Title: Schizosaccharomyces pombe esf1 (Pre-rRNA-processing protein esf1) [O74828]

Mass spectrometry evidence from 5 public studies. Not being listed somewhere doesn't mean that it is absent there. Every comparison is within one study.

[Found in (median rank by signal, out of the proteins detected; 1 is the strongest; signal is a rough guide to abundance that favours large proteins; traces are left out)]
cultured cells — #1200 of 2400 (3 studies, 590 to 1600)

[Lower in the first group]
Schizosaccharomyces pombe whole-cell lysates | phosphate-free medium for 4 h vs before starvation | 1.3-fold
Schizosaccharomyces pombe whole-cell lysates | phosphate-free medium for 8 h vs before starvation | 1.6-fold
Schizosaccharomyces pombe whole-cell lysates | phosphate-free medium for 12 h vs before starvation | 1.8-fold
Schizosaccharomyces pombe whole-cell lysates | phosphate-free medium for 24 h vs before starvation | 1.8-fold
culture medium of Schizosaccharomyces pombe cells grown in defined synthetic medium for 12 h | phosphate starvation for 12 h vs phosphate-replete medium | 1.5-fold (n=3)